PRDX2 (Peroxiredoxin-2) in Homo sapiens (entries 1 to 250 of 1502)

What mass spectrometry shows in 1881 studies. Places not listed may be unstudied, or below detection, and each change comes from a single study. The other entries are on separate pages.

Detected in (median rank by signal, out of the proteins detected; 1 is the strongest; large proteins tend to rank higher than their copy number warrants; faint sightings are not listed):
* bone marrow reticulocytes [#4 of 1700 (1 study)]
* reticulocytes [#5 of 1200 (1 study)]
* skull [#10 of 4200 (2 studies, 6 to 14)]
* telencephalic organoids [#16 of 5900 (1 study)]
* iPSC-derived dopaminergic neurons [#21 of 8800 (1 study)]
* red blood cells [#5 of 490 (9 studies)]
* vertebra [#19 of 5700 (1 study)]
* cerebral arteries [#6 of 430 (1 study)]
* brain capillary [#6 of 390 (1 study)]
* pelvis [#23 of 5400 (1 study)]
* COR-L24 cells [#31 of 8500 (1 study)]
* TT cells [#31 of 8100 (1 study)]
* MKL-1 cells (Homo sapiens with Merkel cell polyomavirus) [#22 of 3900 (1 study)]
* SW1463 cells [#33 of 8600 (1 study)]
* LNCaP AI cells [#30 of 6700 (1 study)]
* WaGa cells (Homo sapiens with Merkel cell polyomavirus) [#24 of 4200 (1 study)]
* dentate gyrus [#26 of 4900 (1 study)]
* skull bone marrow [#25 of 4300 (1 study)]
* thrombus [#16 of 1800 (2 studies, 10 to 22)]
* double-positive cells [#29 of 5800 (1 study)]
* neurons [#31 of 5800 (1 study)]
* cardiac organoids [#30 of 5200 (2 studies, 25 to 35)]
* Merkel cell carcinoma xenograft tumor (Homo sapiens with Mus musculus) [#44 of 11000 (1 study)]
* mammary xenograft tumor (Homo sapiens with Mus musculus) [#39 of 8100 (1 study)]
* medulloblastoma [#38 of 7700 (2 studies, 36 to 40)]
* medulloblastoma tumor [#41 of 8300 (1 study)]
* induced neurons [#36 of 5900 (5 studies, 24 to 140)]
* pelvis bone marrow [#35 of 5500 (1 study)]
* vertebra bone marrow [#35 of 5400 (1 study)]
* HMy2.C1R cells [#42 of 7700 (1 study)]
* iPSC-derived midbrain dopaminergic neurons [#40 of 6800 (2 studies, 20 to 59)]
* differentiated neural progenitor cells [#38 of 5900 (1 study)]
* meninges [#26 of 2800 (2 studies, 15 to 38)]
* iPSC-derived midbrain progenitor cells [#42 of 6700 (1 study)]
* entorhinal cortex [#38 of 4800 (1 study)]
* PeTa cells [#34 of 3700 (1 study)]
* endometrium [#36 of 4000 (1 study)]
* intestinal organoid monolayers (Homo sapiens with microbial community) [#46 of 6300 (1 study)]
* mobilized peripheral blood CD34+ cells [#53 of 8300 (1 study)]
* pancreatic neuroendocrine neoplasm [#49 of 7000 (1 study)]
* pancreatic β-like cell spheroids [#29 of 2400 (1 study)]
* brainstem [#38 of 4000 (1 study)]
* mural thrombus [#26 of 1700 (1 study)]
* spinal cord [#18 of 820 (1 study)]
* medulla oblongata [#34 of 2900 (1 study)]
* QBI-293 cells [#53 of 7000 (1 study)]
* blood [#20 of 950 (3 studies, 7 to 25)]
* cerebellar cortex [#22 of 1100 (2 studies, 19 to 26)]
* teratoma [#39 of 3400 (1 study)]
* cerebellar white matter [#20 of 890 (1 study)]
* imBMEP-A cells [#40 of 3500 (1 study)]
* high-grade glioma [#40 of 3500 (2 studies, 27 to 53)]
* striatum [#20 of 840 (1 study)]
* subplate [#20 of 830 (1 study)]
* patient-derived glioblastoma cells [#45 of 4100 (1 study)]
* myocardium [#38 of 2800 (1 study)]
* dorsal subventricular zone [#20 of 770 (1 study)]
* lateral ganglionic eminence [#20 of 770 (1 study)]
* CA1 region of hippocampus [#53 of 5300 (1 study)]
* stem cell-derived cardiomyocyte aggregates [#46 of 4000 (1 study)]
* brain organoids (Homo sapiens with Oropouche virus) [#53 of 5200 (1 study)]
* iPSC-derived neural stem cells (Homo sapiens with Dengue virus) [#29 of 1500 (1 study)]
* infected red blood cells (Plasmodium falciparum with Homo sapiens) [#33 of 1900 (1 study)]
* medial ganglionic eminence [#21 of 760 (1 study)]
* anterior lens capsule [#57 of 5500 (1 study)]
* iPSC-derived neural stem cells [#30 of 1500 (1 study)]
* abdominal aorta [#19 of 600 (1 study)]
* adrenal gland [#62 of 6300 (3 studies, 27 to 120)]
* LNCaP cells [#56 of 5000 (8 studies, middle half 30 to 87)]
* adrenal medulla [#39 of 2400 (1 study)]
* hepatic progenitor cells [#46 of 3400 (1 study)]
* Ishikawa cells [#58 of 5400 (2 studies, 24 to 92)]
* BE(2)-C cells [#58 of 5400 (2 studies, 51 to 66)]
* placenta [#32 of 1600 (3 studies, 10 to 120)]
* iPSC-derived neural stem cells (Homo sapiens with Zika virus) [#31 of 1500 (1 study)]
* lung airway cells [#31 of 1500 (1 study)]
* brain parenchyma [#20 of 570 (1 study)]
* subcutaneous adipose tissue [#47 of 3100 (4 studies, 33 to 140)]
* colon goblet cells [#70 of 6800 (1 study)]
* HEK293A cells [#57 of 4400 (1 study)]
* naive T cells [#64 of 5400 (1 study)]
* right ventricle myocardium [#45 of 2600 (1 study)]
* differentiated neurons [#50 of 3200 (1 study)]
* OVSAHO cells [#63 of 5000 (1 study)]
* VCaP cells [#71 of 6300 (2 studies, 60 to 82)]
* perirhinal cortex [#63 of 4900 (1 study)]
* brain [#56 of 3800 (7 studies, 16 to 130)]
* olfactory bulb [#50 of 3000 (2 studies, 41 to 59)]
* rectal cancer [#58 of 4000 (1 study)]
* head and neck squamous cell carcinoma tumor [#88 of 9200 (1 study)]
* hippocampal graft (Homo sapiens with Mus musculus) [#81 of 7600 (1 study)]
* cerebral cortex [#63 of 4600 (6 studies, 13 to 93)]
* neuroepithelial stem cells [#53 of 3200 (1 study)]
* sonicate fluid [#40 of 1900 (2 studies, 15 to 66)]
* cerebellum [#58 of 3700 (5 studies, 20 to 72)]
* cortical organoids [#66 of 4800 (5 studies, 34 to 950)]
* SK-N-BE(2) cells [#77 of 6600 (2 studies, 65 to 89)]
* cerebral organoids [#70 of 5400 (9 studies, middle half 55 to 120)]
* neural progenitor cells [#74 of 5700 (5 studies, 27 to 110)]
* Purkinje cells [#57 of 3400 (1 study)]
* JeKo-1 cells [#73 of 5500 (1 study)]
* cortical plate [#50 of 2600 (1 study)]
* prostate tumor orthograft (Homo sapiens with Mus musculus) [#54 of 3000 (1 study)]
* iPSC-derived cardiomyocyte differentiation culture [#66 of 4400 (1 study)]
* bile [#46 of 2000 (2 studies, 27 to 64)]
* iPSC-derived podocytes [#59 of 3400 (1 study)]
* 22Rv1 cells [#72 of 5100 (9 studies, middle half 66 to 140)]
* iPSC-derived neurons [#84 of 6800 (6 studies, 27 to 200)]
* intestine [#50 of 2400 (2 studies, 9 to 92)]
* diffuse intrinsic pontine glioma cells [#53 of 2600 (1 study)]
* brainstem organoids [#57 of 3000 (1 study)]
* thyroid [#46 of 1900 (3 studies, 38 to 80)]
* germinal vesicle oocytes [#82 of 6000 (1 study)]
* memory T cells [#79 of 5500 (1 study)]
* lung [#59 of 3100 (11 studies, middle half 44 to 79)]
* CD4+CCR6+ T cells [#76 of 5000 (1 study)]
* stem cell-derived islets [#75 of 4700 (1 study)]
* neural stem cells [#100 of 8400 (2 studies, 75 to 130)]
* pluripotent stem cell-derived neurons [#70 of 4100 (1 study)]
* colon mucosa [#68 of 3700 (4 studies, 65 to 440)]
* vertebral bone marrow [#31 of 760 (1 study)]
* hippocampus [#72 of 4100 (4 studies, 52 to 94)]
* sensorimotor cortex [#64 of 3200 (1 study)]
* Flp-In 293 cells [#99 of 7700 (1 study)]
* 293T cells (Homo sapiens with Severe acute respiratory syndrome coronavirus 2) [#99 of 7600 (1 study)]
* substantia nigra [#64 of 3200 (4 studies, 25 to 180)]
* stratum corneum [#69 of 3500 (1 study)]
* iPSC-derived cardiomyocytes [#79 of 4600 (8 studies, middle half 67 to 130)]
* CD8+ T cell clones [#62 of 2800 (1 study)]
* pancreatic duct-like organoids [#84 of 5200 (2 studies, 73 to 94)]
* 2-cell embryo [#91 of 6100 (1 study)]
* synovial membrane [#98 of 7000 (1 study)]
* trigeminal ganglion [#57 of 2300 (1 study)]
* middle temporal gyrus [#69 of 3200 (1 study)]
* dorsolateral prefrontal cortex [#65 of 2800 (1 study)]
* pancreatic stroma [#55 of 2000 (1 study)]
* amygdala [#51 of 1700 (1 study)]
* skin tumor [#73 of 3500 (2 studies, 40 to 110)]
* intestinal epithelial cell monolayers [#92 of 5500 (1 study)]
* skeletal muscle organoids [#38 of 920 (1 study)]
* neural stem cell spheroids [#65 of 2600 (1 study)]
* Huh7 xenograft tumor (Homo sapiens with Mus musculus) [#84 of 4400 (1 study)]
* cortical neurons [#59 of 2200 (1 study)]
* NCI-H660 cells [#120 of 9500 (1 study)]
* differentiated SH-SY5Y cells [#47 of 1300 (1 study)]
* ovarian tumor [#110 of 7300 (3 studies, 52 to 130)]
* SH-SY5Y cells [#110 of 7000 (15 studies, middle half 66 to 250)]
* jejunal enteroids [#110 of 6700 (1 study)]
* hepatocyte-like cells [#76 of 3300 (1 study)]
* HEK293 Flp-In cells [#120 of 8400 (1 study)]
* jejunal mucosa [#110 of 6400 (1 study)]
* skin organoid epidermis [#120 of 7100 (1 study)]
* LS180 cells [#140 of 11000 (1 study)]
* lung adenocarcinoma cells [#100 of 5600 (3 studies, 78 to 790)]
* olfactory mucosa [#80 of 3300 (1 study)]
* cartilage chondrocytes [#77 of 3100 (1 study)]
* B-ALL cells [#60 of 1800 (1 study)]
* transplanted colon organoids [#97 of 4700 (1 study)]
* ventricular zone [#73 of 2600 (1 study)]
* LS1034 cells [#130 of 7900 (1 study)]
* Mono-Mac-6 cells [#110 of 6000 (1 study)]
* right atrial appendage [#91 of 3900 (1 study)]
* seminal vesicle [#62 of 1800 (1 study)]
* choroid plexus organoids [#120 of 6300 (1 study)]
* jaw bone [#20 of 190 (1 study)]
* SK-N-BE(2) cells (Homo sapiens with Human alphaherpesvirus 3) [#110 of 5600 (1 study)]
* KM12SM cells [#120 of 6700 (1 study)]
* anus [#76 of 2600 (1 study)]
* cultured adipocytes [#120 of 6000 (1 study)]
* placental villi [#86 of 3200 (1 study)]
* paraganglioma [#89 of 3500 (1 study)]
* alveoli [#57 of 1400 (1 study)]
* hTERT RPE-1 cells [#130 of 7100 (3 studies, 79 to 870)]
* NB1 cells [#140 of 8300 (2 studies, 42 to 240)]
* PC-3 cells [#120 of 5800 (10 studies, middle half 55 to 170)]
* lentoid bodies [#140 of 8700 (1 study)]
* left atrium [#110 of 5300 (1 study)]
* iPSC-derived endothelial cells [#130 of 6700 (1 study)]
* prostate [#79 of 2500 (5 studies, 35 to 220)]
* colon organoids [#91 of 3300 (3 studies, 57 to 170)]
* low-grade serous ovarian carcinoma cell lines [#120 of 5500 (1 study)]
* hESC-derived organoids [#130 of 7200 (1 study)]
* heart left ventricle [#89 of 3100 (5 studies, 45 to 150)]
* leukemic stem/progenitor cells [#140 of 7800 (1 study)]
* NCI-H1975 cells [#120 of 5500 (2 studies)]
* iPSC-derived astrocytes (Homo sapiens with JC polyomavirus) [#140 of 7600 (1 study)]
* A2780 cells [#130 of 6100 (4 studies, 90 to 250)]
* colon [#85 of 2700 (11 studies, middle half 53 to 170)]
* meningioma [#53 of 1100 (3 studies, 30 to 120)]
* IMR-32 cells [#92 of 3200 (1 study)]
* mesangial cells [#140 of 6800 (1 study)]
* C3A cells [#97 of 3400 (1 study)]
* MKN cells [#78 of 2200 (1 study)]
* glioblastoma tumor [#93 of 3100 (1 study)]
* visceral adipose tissue [#79 of 2300 (3 studies, 26 to 150)]
* colorectal cancer organoids [#110 of 4600 (4 studies, 44 to 310)]
* H4 neuroglioma cells [#99 of 3500 (1 study)]
* LP-1 cells [#150 of 8100 (1 study)]
* PSN1 cells [#160 of 8900 (1 study)]
* OV81.2 cells [#140 of 7200 (1 study)]
* LGG275 astrocytoma cells [#120 of 5300 (1 study)]
* metastatic tumor [#77 of 2100 (1 study)]
* frontal lobe [#92 of 3000 (1 study)]
* drain fluid [#65 of 1500 (1 study)]
* prostate tumor xenograft [#66 of 1500 (1 study)]
* sural nerve [#52 of 920 (1 study)]
* KM12C cells [#140 of 6800 (1 study)]
* lung tumor [#120 of 4700 (5 studies, 28 to 430)]
* DLD-1 cells [#110 of 3800 (9 studies, middle half 91 to 150)]
* MV4-11 cells [#140 of 6300 (6 studies, 83 to 250)]
* exocrine pancreas [#130 of 5800 (2 studies, 110 to 150)]
* OCI-AML5 cells [#130 of 5900 (1 study)]
* iPSC-derived retinal pigment epithelium [#150 of 7600 (1 study)]
* left ventricle [#120 of 5000 (5 studies, 88 to 130)]
* BT-474 cells [#130 of 5800 (4 studies, 56 to 200)]
* breast [#84 of 2300 (6 studies, 32 to 200)]
* SW1990 cells [#150 of 7000 (1 study)]
* white matter [#79 of 2000 (6 studies, 73 to 300)]
* KG-1 cells [#140 of 6000 (1 study)]
* midbrain organoids [#120 of 4400 (2 studies, 96 to 140)]
* frontal cortex [#110 of 3500 (6 studies, 50 to 150)]
* soleus muscle [#120 of 4700 (2 studies, 100 to 140)]
* jejunal enterocytes [#140 of 6200 (1 study)]
* HCT-15 cells [#140 of 5900 (2 studies, 52 to 230)]
* SIG-M5 cells [#140 of 5800 (1 study)]
* MCF7 cells [#120 of 4100 (38 studies, middle half 67 to 180)]
* aortic smooth muscle cells [#130 of 5300 (1 study)]
* type 2 skeletal muscle fibers [#81 of 1900 (1 study)]
* bone marrow plasma cells [#130 of 4900 (2 studies, 60 to 200)]
* type 1 skeletal muscle fibers [#81 of 1900 (1 study)]
* retina [#120 of 4100 (2 studies, 98 to 140)]
* IGROV1 cells [#140 of 5200 (1 study)]
* cardiac microtissue [#110 of 3300 (1 study)]
* ovarian carcinoma [#130 of 4400 (1 study)]
* HAP1 cells [#160 of 7000 (11 studies, middle half 130 to 360)]
* iPSC-derived myoblasts [#140 of 5700 (1 study)]
* ovary [#110 of 3600 (2 studies, 100 to 120)]
* PNT1A cells [#140 of 5300 (1 study)]
* C-28/I2 cells [#120 of 3800 (1 study)]
* HepG2 cells [#150 of 5800 (21 studies, middle half 100 to 220)]
* epithelium overlying fibroblastic foci [#96 of 2500 (1 study)]
* thymus [#110 of 3100 (1 study)]
* left ventricle myocardium [#99 of 2700 (3 studies, 36 to 210)]
* skeletal muscle [#89 of 2100 (17 studies, middle half 78 to 110)]
* placental villi (Homo sapiens with Zika virus) [#110 of 3200 (1 study)]
* CD4+ CAR-T cells [#140 of 5100 (1 study)]
* skeletal muscle fibers [#91 of 2200 (7 studies, 51 to 160)]
* HEK293T cells (Homo sapiens with Severe acute respiratory syndrome coronavirus 2) [#140 of 5200 (1 study)]
* SKM-1 cells [#150 of 6000 (1 study)]
* conventional CD4+ T cells [#110 of 3000 (1 study)]